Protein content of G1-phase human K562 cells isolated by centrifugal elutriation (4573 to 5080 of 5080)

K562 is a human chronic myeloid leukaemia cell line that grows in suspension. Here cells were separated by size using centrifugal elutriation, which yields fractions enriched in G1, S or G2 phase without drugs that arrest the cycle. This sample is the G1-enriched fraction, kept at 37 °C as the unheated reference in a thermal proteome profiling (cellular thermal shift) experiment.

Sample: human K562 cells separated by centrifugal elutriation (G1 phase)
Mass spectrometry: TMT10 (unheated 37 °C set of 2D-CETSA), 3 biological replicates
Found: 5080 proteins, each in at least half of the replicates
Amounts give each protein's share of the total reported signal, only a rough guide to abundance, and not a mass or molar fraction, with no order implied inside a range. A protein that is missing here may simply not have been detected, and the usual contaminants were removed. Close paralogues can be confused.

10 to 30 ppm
ADAM10 Disintegrin and metalloproteinase domain-containing protein 10
ADAT2 tRNA-specific adenosine deaminase 2
ALG5 Dolichyl-phosphate beta-glucosyltransferase
ANKRD39 Ankyrin repeat domain-containing protein 39
ANKRD49 Ankyrin repeat domain-containing protein 49
ANTXR2 Anthrax toxin receptor 2
ARHGAP19 Rho GTPase-activating protein 19
ARHGAP5 Rho GTPase-activating protein 5
ATAD5 ATPase family AAA domain-containing protein 5
ATP5MJ ATP synthase F(0) complex subunit j, mitochondrial
BPNT2 Golgi-resident adenosine 3',5'-bisphosphate 3'-phosphatase
CAMK2D Calcium/calmodulin-dependent protein kinase type II subunit delta
CAMKMT Calmodulin-lysine N-methyltransferase
CASTOR2 Cytosolic arginine sensor for mTORC1 subunit 2
CCDC8 Coiled-coil domain-containing protein 8
CDCA8 Borealin
CDKN2AIPNL CDKN2AIP N-terminal-like protein
CFAP36 Cilia- and flagella-associated protein 36
CHMP6 Charged multivesicular body protein 6
COA3 Cytochrome c oxidase assembly factor 3 homolog, mitochondrial
DCAF16 DDB1- and CUL4-associated factor 16
DDRGK1 DDRGK domain-containing protein 1
DMXL2 DmX-like protein 2
DNAAF2 Protein kintoun
DPH7 Diphthine methyltransferase
DUSP9 Dual specificity protein phosphatase 9
ECT2 Protein ECT2
EDARADD Ectodysplasin-A receptor-associated adapter protein
ELAPOR2 Endosome/lysosome-associated apoptosis and autophagy regulator family member 2
EOGT EGF domain-specific O-linked N-acetylglucosamine transferase
FAM193A Protein FAM193A
FASTKD1 FAST kinase domain-containing protein 1, mitochondrial
FER Tyrosine-protein kinase Fer
FEZ2 Fasciculation and elongation protein zeta-2
FLCN Folliculin
FNIP1 Folliculin-interacting protein 1
FRMPD3 FERM and PDZ domain-containing protein 3
FYCO1 FYVE and coiled-coil domain-containing protein 1
GATA2 Endothelial transcription factor GATA-2
GCC1 GRIP and coiled-coil domain-containing protein 1
GEMIN8 Gem-associated protein 8
GPN2 GPN-loop GTPase 2
GTF2H1 General transcription factor IIH subunit 1
H2AC4 Histone H2A type 1-B/E
HECTD4 Probable E3 ubiquitin-protein ligase HECTD4
HRC Sarcoplasmic reticulum histidine-rich calcium-binding protein
IDH3G Isocitrate dehydrogenase [NAD] subunit gamma, mitochondrial
INA Alpha-internexin
ITPRID2 Protein ITPRID2
JUNB Transcription factor JunB
KANK2 KN motif and ankyrin repeat domain-containing protein 2
KAZN Kazrin
KBTBD8 Kelch repeat and BTB domain-containing protein 8
KDM1B Lysine-specific histone demethylase 2
KLHL42 Kelch-like protein 42
MAN1B1 Endoplasmic reticulum mannosyl-oligosaccharide 1,2-alpha-mannosidase
MAP3K20 Mitogen-activated protein kinase kinase kinase 20
MBD1 Methyl-CpG-binding domain protein 1
MCAM Cell surface glycoprotein MUC18
MECP2 Methyl-CpG-binding protein 2
MEF2C Myocyte-specific enhancer factor 2C
METTL15 12S rRNA N(4)-cytidine methyltransferase METTL15
MIOS GATOR2 complex protein MIOS
MRPL23 Large ribosomal subunit protein uL23m
MTSS2 Protein MTSS 2
MYH2 Myosin-2
NAA30 N-alpha-acetyltransferase 30
NBEA Neurobeachin
NGDN Neuroguidin
NPAT Protein NPAT
PAXBP1 PAX3- and PAX7-binding protein 1
PDE6D Retinal rod rhodopsin-sensitive cGMP 3',5'-cyclic phosphodiesterase subunit delta
PEX11B Peroxisomal membrane protein 11B
PITX1 Pituitary homeobox 1
PLCL1 Inactive phospholipase C-like protein 1
RAB12 Ras-related protein Rab-12
RAB28 Ras-related protein Rab-28
RASA1 Ras GTPase-activating protein 1
RBPJ Recombining binding protein suppressor of hairless
RP2 Protein XRP2
RPP14 Ribonuclease P protein subunit p14
RRP9 U3 small nucleolar RNA-interacting protein 2
RUFY2 RUN and FYVE domain-containing protein 2
SCYL3 Protein-associating with the carboxyl-terminal domain of ezrin
SDCBP Syntenin-1
SENP3 Sentrin-specific protease 3
SETX Probable helicase senataxin
SLC25A10 Mitochondrial dicarboxylate carrier
SLC2A1 Solute carrier family 2, facilitated glucose transporter member 1
SLC7A1 High affinity cationic amino acid transporter 1
SMAD3 Mothers against decapentaplegic homolog 3
SMARCAL1 SWI/SNF-related matrix-associated actin-dependent regulator of chromatin subfamily A-like protein 1
SOX6 Transcription factor SOX-6
SS18L2 SS18-like protein 2
STAT6 Signal transducer and activator of transcription 6
STIL SCL-interrupting locus protein
STK25 Serine/threonine-protein kinase 25
STK38L Serine/threonine-protein kinase 38-like
STX12 Syntaxin-12
STX17 Syntaxin-17
TAF1L Transcription initiation factor TFIID subunit 1-like
TAF5L TAF5-like RNA polymerase II p300/CBP-associated factor-associated factor 65 kDa subunit 5L
TARBP2 RISC-loading complex subunit TARBP2
TBC1D10A TBC1 domain family member 10A
TCF25 Ribosome quality control complex subunit TCF25
THOC6 THO complex subunit 6
TM9SF2 Transmembrane 9 superfamily member 2
TMEM237 Transmembrane protein 237
TP53BP2 Apoptosis-stimulating of p53 protein 2
TRIM26 Tripartite motif-containing protein 26
TRMT13 tRNA:m(4)X modification enzyme TRM13 homolog
TRUB2 Pseudouridylate synthase TRUB2, mitochondrial
TSPAN3 Tetraspanin-3
UBE2D1 Ubiquitin-conjugating enzyme E2 D1
UBE2G2 Ubiquitin-conjugating enzyme E2 G2
UPF3A Regulator of nonsense transcripts 3A
USF1 Upstream stimulatory factor 1
UTP3 Something about silencing protein 10
YIPF3 Protein YIPF3
ZBTB10 Zinc finger and BTB domain-containing protein 10
ZFYVE1 Zinc finger FYVE domain-containing protein 1
ZFYVE9 Zinc finger FYVE domain-containing protein 9
ZNF148 Zinc finger protein 148
ZNF579 Zinc finger protein 579
ZNHIT3 Zinc finger HIT domain-containing protein 3

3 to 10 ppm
AADAT Kynurenine/alpha-aminoadipate aminotransferase, mitochondrial
ABCC1 Multidrug resistance-associated protein 1
ABHD12 Lysophosphatidylserine lipase ABHD12
ABI2 Abl interactor 2
ABITRAM Protein Abitram
ACACB Acetyl-CoA carboxylase 2
ACSL4 Long-chain-fatty-acid--CoA ligase 4
ACTBL2 Beta-actin-like protein 2
ACTR1B Beta-centractin
ACTR3B Actin-related protein 3B
ACTR8 Actin-related protein 8
ADAM17 Disintegrin and metalloproteinase domain-containing protein 17
ADGB Androglobin
AHNAK2 Protein AHNAK2
AKAP17A A-kinase anchor protein 17A
AKR1C3 Aldo-keto reductase family 1 member C3
ALKBH5 RNA demethylase ALKBH5
ALKBH6 Probable RNA/DNA demethylase ALKBH6
ANK3 Ankyrin-3
ANXA4 Annexin A4
AP1G2 AP-1 complex subunit gamma-like 2
AP1S2 AP-1 complex subunit sigma-2
APPL2 DCC-interacting protein 13-beta
ARGLU1 Arginine and glutamate-rich protein 1
ATG101 Autophagy-related protein 101
ATG13 Autophagy-related protein 13
AURKB Aurora kinase B
BCL2L12 Bcl-2-like protein 12
BCL7B B-cell CLL/lymphoma 7 protein family member B
BICD1 Protein bicaudal D homolog 1
BLTP1 Bridge-like lipid transfer protein family member 1
BLTP3B Bridge-like lipid transfer protein family member 3B
BORCS6 BLOC-1-related complex subunit 6
BRAF Serine/threonine-protein kinase B-raf
BRCA1 Breast cancer type 1 susceptibility protein
BTBD2 BTB/POZ domain-containing protein 2
BUD13 BUD13 homolog
C15orf39 Uncharacterized protein C15orf39
C1orf50 Uncharacterized protein C1orf50
C22orf23 UPF0193 protein EVG1
C4orf33 UPF0462 protein C4orf33
CALCOCO2 Calcium-binding and coiled-coil domain-containing protein 2
CBX8 Chromobox protein homolog 8
CCDC150 Coiled-coil domain-containing protein 150
CCDC85B Coiled-coil domain-containing protein 85B
CCDC88C Protein Daple
CCNC Cyclin-C
CCNY Cyclin-Y
CD2BP2 CD2 antigen cytoplasmic tail-binding protein 2
CD99 CD99 antigen
CDC25C M-phase inducer phosphatase 3
CDC42BPB Serine/threonine-protein kinase MRCK beta
CDC42BPG Serine/threonine-protein kinase MRCK gamma
CDCA3 Cell division cycle-associated protein 3
CEP135 Centrosomal protein of 135 kDa
CEP250 Centrosome-associated protein CEP250
CEP290 Centrosomal protein of 290 kDa
CEP350 Centrosome-associated protein 350
CFAP410 Cilia- and flagella-associated protein 410
CHD6 Chromodomain-helicase-DNA-binding protein 6
CHTF8 Chromosome transmission fidelity protein 8 homolog
CIAO3 Cytosolic iron-sulfur assembly component 3
CISD3 CDGSH iron-sulfur domain-containing protein 3, mitochondrial
CMC1 COX assembly mitochondrial protein homolog
CMSS1 Protein CMSS1
CMTM6 CKLF-like MARVEL transmembrane domain-containing protein 6
CNPY4 Protein canopy homolog 4
CNTRL Centriolin
COG3 Conserved oligomeric Golgi complex subunit 3
COMMD2 COMM domain-containing protein 2
COMMD7 COMM domain-containing protein 7
COMMD8 COMM domain-containing protein 8
CPAP Centrosomal P4.1-associated protein
CRCP DNA-directed RNA polymerase III subunit RPC9
CSNK1E Casein kinase I isoform epsilon
CSPP1 Centrosome and spindle pole-associated protein 1
CTNNB1 Catenin beta-1
CUL7 Cullin-7
CUL9 Cullin-9
CYP20A1 Cytochrome P450 20A1
CYP2S1 Cytochrome P450 2S1
DCAF10 DDB1- and CUL4-associated factor 10
DDX10 Probable ATP-dependent RNA helicase DDX10
DDX55 ATP-dependent RNA helicase DDX55
DENND4B DENN domain-containing protein 4B
DGCR8 Microprocessor complex subunit DGCR8
DGKZ Diacylglycerol kinase zeta
DHCR7 7-dehydrocholesterol reductase
DHRS13 Dehydrogenase/reductase SDR family member 13
DLG1 Disks large homolog 1
DNAH9 Dynein axonemal heavy chain 9
DNAJB2 DnaJ homolog subfamily B member 2
DNAJC19 Mitochondrial import inner membrane translocase subunit TIM14
DNTTIP1 Deoxynucleotidyltransferase terminal-interacting protein 1
DOCK6 Dedicator of cytokinesis protein 6
DOCK9 Dedicator of cytokinesis protein 9
DOP1B Protein DOP1B
DPF3 Zinc finger protein DPF3
DPM3 Dolichol-phosphate mannosyltransferase subunit 3
EIF5A2 Eukaryotic translation initiation factor 5A-2
ELMO1 Engulfment and cell motility protein 1
EMC3 ER membrane protein complex subunit 3
ENO3 Beta-enolase
ERGIC3 Endoplasmic reticulum-Golgi intermediate compartment protein 3
EVI5 Ecotropic viral integration site 5 protein homolog
EXO1 Exonuclease 1
FADS1 Acyl-CoA (8-3)-desaturase
FAM32A Protein FAM32A
FAM89B Leucine repeat adapter protein 25
FAR1 Fatty acyl-CoA reductase 1
FBXO22 F-box only protein 22
FCSK L-fucose kinase
FER1L5 Fer-1-like protein 5
FHAD1 Forkhead-associated domain-containing protein 1
FLOT2 Flotillin-2
FLT4 Vascular endothelial growth factor receptor 3
FOXP1 Forkhead box protein P1
FPGS Folylpolyglutamate synthase, mitochondrial
FSIP2 Fibrous sheath-interacting protein 2
GFER FAD-linked sulfhydryl oxidase ALR
GGT2P Inactive glutathione hydrolase 2
GLE1 mRNA export factor GLE1
GLYR1 Cytokine-like nuclear factor N-PAC
GNB4 Guanine nucleotide-binding protein subunit beta-4
GP1BB Platelet glycoprotein Ib beta chain
GPRIN1 G protein-regulated inducer of neurite outgrowth 1
GRPEL2 GrpE protein homolog 2, mitochondrial
GSPT2 Eukaryotic peptide chain release factor GTP-binding subunit ERF3B
GSTCD Glutathione S-transferase C-terminal domain-containing protein
H2AC21 Histone H2A type 2-B
HDGFL3 Hepatoma-derived growth factor-related protein 3
HEBP1 Heme-binding protein 1
HECW1 E3 ubiquitin-protein ligase HECW1
HOXB9 Homeobox protein Hox-B9
HSP90B2P Putative endoplasmin-like protein
HSPA1L Heat shock 70 kDa protein 1-like
HSPA6 Heat shock 70 kDa protein 6
HYCC1 Hyccin
HYDIN Hydrocephalus-inducing protein homolog
IBTK Inhibitor of Bruton tyrosine kinase
ID1 DNA-binding protein inhibitor ID-1
INTS10 Integrator complex subunit 10
INTS14 Integrator complex subunit 14
IP6K1 Inositol hexakisphosphate kinase 1
IQSEC2 IQ motif and SEC7 domain-containing protein 2
KALRN Kalirin
KCTD15 BTB/POZ domain-containing protein KCTD15
KCTD3 BTB/POZ domain-containing protein KCTD3
KIF16B Kinesin-like protein KIF16B
KIF18B Kinesin-like protein KIF18B
KIF1A Kinesin-like protein KIF1A
KLHDC10 Kelch domain-containing protein 10
KLHDC3 Kelch domain-containing protein 3
KRT20 Keratin, type I cytoskeletal 20
L3MBTL3 Lethal(3)malignant brain tumor-like protein 3
LAGE3 EKC/KEOPS complex subunit LAGE3
LAMB1 Laminin subunit beta-1
LAMB2 Laminin subunit beta-2
LAMP2 Lysosome-associated membrane glycoprotein 2
LEMD3 Inner nuclear membrane protein Man1
LHPP Phospholysine phosphohistidine inorganic pyrophosphate phosphatase
LIAS Lipoyl synthase, mitochondrial
LIN52 Protein lin-52 homolog
LIN9 Protein lin-9 homolog
LUC7L2 Putative RNA-binding protein Luc7-like 2
MAGEA3 Melanoma-associated antigen 3
MAGEA8 Melanoma-associated antigen 8
MAPK8IP3 C-Jun-amino-terminal kinase-interacting protein 3
MBNL2 Muscleblind-like protein 2
MBTD1 MBT domain-containing protein 1
MED13L Mediator of RNA polymerase II transcription subunit 13-like
MED8 Mediator of RNA polymerase II transcription subunit 8
METTL2A tRNA N(3)-cytidine methyltransferase METTL2A
MEX3A RNA-binding protein MEX3A
MEX3B RNA-binding protein MEX3B
MFF Mitochondrial fission factor
MFN2 Mitofusin-2
MIDEAS Mitotic deacetylase-associated SANT domain protein
MITF Microphthalmia-associated transcription factor
MKNK2 MAP kinase-interacting serine/threonine-protein kinase 2
MNX1 Motor neuron and pancreas homeobox protein 1
MPHOSPH8 M-phase phosphoprotein 8
MPLKIP M-phase-specific PLK1-interacting protein
MRPL51 Large ribosomal subunit protein mL51
MRPS18A Large ribosomal subunit protein mL66
MTERF4 Transcription termination factor 4, mitochondrial
MTRF1L Peptide chain release factor 1-like, mitochondrial
MYH3 Myosin-3
MYO1C Unconventional myosin-Ic
MYO7B Unconventional myosin-VIIb
NAA38 N-alpha-acetyltransferase 38, NatC auxiliary subunit
NAB1 NGFI-A-binding protein 1
NAIP Baculoviral IAP repeat-containing protein 1
NCOA5 Nuclear receptor coactivator 5
NDUFA6 NADH dehydrogenase [ubiquinone] 1 alpha subcomplex subunit 6
NDUFA8 NADH dehydrogenase [ubiquinone] 1 alpha subcomplex subunit 8
NDUFA9 NADH dehydrogenase [ubiquinone] 1 alpha subcomplex subunit 9, mitochondrial
NDUFS6 NADH dehydrogenase [ubiquinone] iron-sulfur protein 6, mitochondrial
NEB Nebulin
NEFH Neurofilament heavy polypeptide
NEK6 Serine/threonine-protein kinase Nek6
NFATC1 Nuclear factor of activated T-cells, cytoplasmic 1
NMT2 Glycylpeptide N-tetradecanoyltransferase 2
NOP10 H/ACA ribonucleoprotein complex subunit 3
NOP53 Ribosome biogenesis protein NOP53
NR2C2AP Nuclear receptor 2C2-associated protein
NR2F6 Nuclear receptor subfamily 2 group F member 6
NSMCE2 E3 SUMO-protein ligase NSE2
NSUN7 Putative methyltransferase NSUN7
NUMBL Numb-like protein
OSBP2 Oxysterol-binding protein 2
OTOGL Otogelin-like protein
PACSIN1 Protein kinase C and casein kinase substrate in neurons protein 1
PAIP2B Polyadenylate-binding protein-interacting protein 2B
PALM3 Paralemmin-3
PANK1 Pantothenate kinase 1
PASK PAS domain-containing serine/threonine-protein kinase
PCBD1 Pterin-4-alpha-carbinolamine dehydratase
PFKFB4 6-phosphofructo-2-kinase/fructose-2,6-bisphosphatase 4
PGAM4 Probable phosphoglycerate mutase 4
PHF19 PHD finger protein 19
PI4K2A Phosphatidylinositol 4-kinase type 2-alpha
PIGS GPI-anchor transamidase component PIGS
PIK3C2A Phosphatidylinositol 4-phosphate 3-kinase C2 domain-containing subunit alpha
PLXND1 Plexin-D1
POLR2L DNA-directed RNA polymerases I, II, and III subunit RPABC5
PPHLN1 Periphilin-1
PPP1R13L RelA-associated inhibitor
PPP3CB Serine/threonine-protein phosphatase 2B catalytic subunit beta isoform
PREX2 Phosphatidylinositol 3,4,5-trisphosphate-dependent Rac exchanger 2 protein
PRPH Peripherin
PRR12 Proline-rich protein 12
PRTFDC1 Phosphoribosyltransferase domain-containing protein 1
PSEN1 Presenilin-1
PTAR1 Protein prenyltransferase alpha subunit repeat-containing protein 1
PTPRF Receptor-type tyrosine-protein phosphatase F
R3HCC1 R3H and coiled-coil domain-containing protein 1
R3HDM1 R3H domain-containing protein 1
RAB2B Ras-related protein Rab-2B
RAB31 Ras-related protein Rab-31
RAI1 Retinoic acid-induced protein 1
RALGAPB Ral GTPase-activating protein subunit beta
RANBP10 Ran-binding protein 10
RAP1A Ras-related protein Rap-1A
RBM23 Probable RNA-binding protein 23
RBM34 RNA-binding protein 34
RBSN Rabenosyn-5
RECQL4 ATP-dependent DNA helicase Q4
REEP4 Receptor expression-enhancing protein 4
RELCH RAB11-binding protein RELCH
REPIN1 DNA-binding protein REPIN1
RERE Arginine-glutamic acid dipeptide repeats protein
RIC8B Chaperone Ric-8B
RICTOR Rapamycin-insensitive companion of mTOR
RIPK2 Receptor-interacting serine/threonine-protein kinase 2
RNF115 E3 ubiquitin-protein ligase RNF115
RNF181 E3 ubiquitin-protein ligase RNF181
RNF187 E3 ubiquitin-protein ligase RNF187
RNF34 E3 ubiquitin-protein ligase RNF34
RNF5 E3 ubiquitin-protein ligase RNF5
RSBN1 Lysine-specific demethylase 9
RTN2 Reticulon-2
S100PBP S100P-binding protein
SALL2 Sal-like protein 2
SCARB2 Lysosome membrane protein 2
SCRN2 Secernin-2
SDHAF2 Succinate dehydrogenase assembly factor 2, mitochondrial
SDR39U1 Epimerase family protein SDR39U1
SERINC1 Serine incorporator 1
SFN 14-3-3 protein sigma
SGO2 Shugoshin 2
SHROOM1 Protein Shroom1
SIK3 Serine/threonine-protein kinase SIK3
SIKE1 Suppressor of IKBKE 1
SLBP Histone RNA hairpin-binding protein
SMARCA2 SWI/SNF-related matrix-associated actin-dependent regulator of chromatin subfamily A member 2
SNUPN Snurportin-1
SPG7 Mitochondrial inner membrane m-AAA protease component paraplegin
SPTBN2 Spectrin beta chain, non-erythrocytic 2
SRSF10 Serine/arginine-rich splicing factor 10
SRSF6 Serine/arginine-rich splicing factor 6
STAG1 Cohesin subunit SA-1
STX8 Syntaxin-8
SYF2 Pre-mRNA-splicing factor SYF2
SYNJ2 Synaptojanin-2
TACC2 Transforming acidic coiled-coil-containing protein 2
TADA3 Transcriptional adapter 3
TAF2 Transcription initiation factor TFIID subunit 2
TAF8 Transcription initiation factor TFIID subunit 8
TAOK1 Serine/threonine-protein kinase TAO1
TATDN2 3'-5' RNA nuclease TATDN2
TATDN3 Deoxyribonuclease TATDN3
TBC1D22B TBC1 domain family member 22B
TBC1D7 TBC1 domain family member 7
TEX264 Testis-expressed protein 264
TFR2 Transferrin receptor protein 2
TM9SF4 Transmembrane 9 superfamily member 4
TMED4 Transmembrane emp24 domain-containing protein 4
TMEM97 Sigma intracellular receptor 2
TMLHE Trimethyllysine dioxygenase, mitochondrial
TNFAIP8 Tumor necrosis factor alpha-induced protein 8
TNFRSF8 Tumor necrosis factor receptor superfamily member 8
TRA2B Transformer-2 protein homolog beta
TRADD Tumor necrosis factor receptor type 1-associated DEATH domain protein
TRIM21 E3 ubiquitin-protein ligase TRIM21
TRIM32 E3 ubiquitin-protein ligase TRIM32
TRIM58 E3 ubiquitin-protein ligase TRIM58
TSC1 Hamartin
TSC2 Tuberin
TTC28 Tetratricopeptide repeat protein 28
TTLL13 Tubulin polyglutamylase TTLL13
TTPAL Alpha-tocopherol transfer protein-like
TUBGCP5 Gamma-tubulin complex component 5
TYW1 S-adenosyl-L-methionine-dependent tRNA 4-demethylwyosine synthase TYW1
UBE2B Ubiquitin-conjugating enzyme E2 B
UBP1 Upstream-binding protein 1
UNK RING finger protein unkempt homolog
UQCC2 Ubiquinol-cytochrome c reductase complex assembly factor 2
UQCR10 Cytochrome b-c1 complex subunit 9
USP40 Ubiquitin carboxyl-terminal hydrolase 40
UTP20 Small subunit processome component 20 homolog
VAMP3 Vesicle-associated membrane protein 3
VIPAS39 Spermatogenesis-defective protein 39 homolog
WBP4 WW domain-binding protein 4
WNK2 Serine/threonine-protein kinase WNK2
WWP2 NEDD4-like E3 ubiquitin-protein ligase WWP2
YTHDC2 3'-5' RNA helicase YTHDC2
YY1AP1 YY1-associated protein 1
ZBTB21 Zinc finger and BTB domain-containing protein 21
ZBTB24 Zinc finger and BTB domain-containing protein 24
ZBTB7A Zinc finger and BTB domain-containing protein 7A
ZCCHC4 rRNA N(6)-adenosine-methyltransferase ZCCHC4
ZCRB1 Zinc finger CCHC-type and RNA-binding motif-containing protein 1
ZFAND1 AN1-type zinc finger protein 1
ZFPL1 Zinc finger protein-like 1
ZFYVE19 Abscission/NoCut checkpoint regulator
ZFYVE26 Zinc finger FYVE domain-containing protein 26
ZKSCAN1 Zinc finger protein with KRAB and SCAN domains 1
ZNF277 Zinc finger protein 277
ZNF280D Zinc finger protein 280D
ZNF585B Zinc finger protein 585B
ZNF593 Zinc finger protein 593
ZNF671 Zinc finger protein 671
ZNF687 Zinc finger protein 687
ZNF787 Zinc finger protein 787
ZNF845 Zinc finger protein 845
ZNF852 Zinc finger protein 852

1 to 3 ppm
ACP2 Lysosomal acid phosphatase
ADPGK ADP-dependent glucokinase
AHSP Alpha-hemoglobin-stabilizing protein
ATRN Attractin
CHD7 Chromodomain-helicase-DNA-binding protein 7
CLCN7 H(+)/Cl(-) exchange transporter 7
CPNE9 Copine-9
FAAP100 Fanconi anemia core complex-associated protein 100
GKAP1 G kinase-anchoring protein 1
GLRX2 Glutaredoxin-2, mitochondrial
GTF3C6 General transcription factor 3C polypeptide 6
GTPBP3 5-taurinomethyluridine-[tRNA] synthase subunit GTPB3, mitochondrial
GXYLT1 Glucoside xylosyltransferase 1
HIVEP1 Zinc finger protein 40
ITCH E3 ubiquitin-protein ligase Itchy homolog
KANK1 KN motif and ankyrin repeat domain-containing protein 1
LRCH1 Leucine-rich repeat and calponin homology domain-containing protein 1
MEX3D RNA-binding protein MEX3D
NEIL2 Endonuclease 8-like 2
NLRC5 Protein NLRC5
PHC2 Polyhomeotic-like protein 2
PPIG Peptidyl-prolyl cis-trans isomerase G
PPL Periplakin
PRMT6 Protein arginine N-methyltransferase 6
PSD4 PH and SEC7 domain-containing protein 4
RAB8B Ras-related protein Rab-8B
RBM41 RNA-binding protein 41
RPL36AL Ribosomal protein eL42-like
SAP30 Histone deacetylase complex subunit SAP30
SHKBP1 SH3KBP1-binding protein 1
SHQ1 Protein SHQ1 homolog
SREBF2 Sterol regulatory element-binding protein 2
STK17B Serine/threonine-protein kinase 17B
STON2 Stonin-2
ZNF157 Zinc finger protein 157
ZNRF2 E3 ubiquitin-protein ligase ZNRF2